== Keratin, type II cytoskeletal 3 (KRT3) in Homo sapiens ==

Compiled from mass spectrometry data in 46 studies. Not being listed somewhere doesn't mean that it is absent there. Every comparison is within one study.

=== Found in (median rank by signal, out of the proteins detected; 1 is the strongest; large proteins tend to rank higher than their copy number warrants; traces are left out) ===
head and neck squamous cell carcinoma tumor [#41 of 9200 (1 study)]
gingiva [#37 of 1400 (1 study)]
sweat [#43 of 940 (1 study)]
esophageal epithelium [#180 of 2500 (1 study)]
saliva (microbial community with Homo sapiens) [#130 of 1200 (2 studies, 58 to 200)]
hair shaft [#110 of 440 (1 study)]
gingival crevicular fluid (Homo sapiens with microbial community) [#320 of 2500 (1 study)]
melanoma [#530 of 6100 (2 studies, 170 to 890)]
saliva [#230 of 830 (6 studies, 95 to 520)]
epidermal keratinocytes [#500 of 3400 (2 studies, 190 to 810)]
dental plaque (microbial community with Homo sapiens) [#440 of 2500 (1 study)]
SiHa cells [#490 of 1400 (1 study)]
oral squamous cell carcinoma [#880 of 4600 (1 study)]
HGEK-16 gingival keratinocytes (Homo sapiens with Aggregatibacter actinomycetemcomitans) [#780 of 3300 (1 study)]
esophagus [#700 of 2600 (4 studies, 120 to 2200)]
sputum [#890 of 2200 (2 studies, 200 to 1600)]
epidermis [#830 of 1900 (3 studies, 81 to 970)]
HGEK-16 gingival keratinocytes (Homo sapiens with Aggregatibacter aphrophilus) [#1100 of 3300 (1 study)]
HGEK-16 gingival keratinocytes (Homo sapiens with Aggregatibacter aphrophilus with Aggregatibacter actinomycetemcomitans) [#1200 of 3300 (1 study)]
HGEK-16 gingival keratinocytes [#1200 of 3100 (1 study)]
skin [#1300 of 3300 (6 studies, 340 to 2200)]
N/TERT-1 keratinocytes [#1900 of 6900 (1 study)]
HaCaT cells [#2100 of 3900 (3 studies, 590 to 2100)]
SCC13 cells [#2300 of 4400 (1 study)]
skin organoid epidermis [#4700 of 7100 (1 study)]
organotypic epidermis [#4600 of 6700 (1 study)]

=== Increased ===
HK83 Δtle5 Δglh vs wild-type HK83, both with A. actinomycetemcomitans JP2, in immortalized human gingival keratinocyte HGEK-16 cells: 1.9x (n=6)
passage 0 vs day 17 of differentiation, in human induced pluripotent stem cells differentiated into keratinocytes in culture: quantified only in Passage 0 (n=5)

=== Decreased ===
oral squamous cell carcinoma vs normal-looking adjacent mucosa, in buccal mucosa tissue of human patients: quantified only in normal control (n=4)
Barrett's esophagus vs normal esophagus, in esophageal biopsies from humans: 6.3x (n=5)

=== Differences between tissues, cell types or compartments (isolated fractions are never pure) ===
cultured fibroblasts vs cultured keratinocytes, in Homo sapiens: quantified only in keratinocytes (n=5)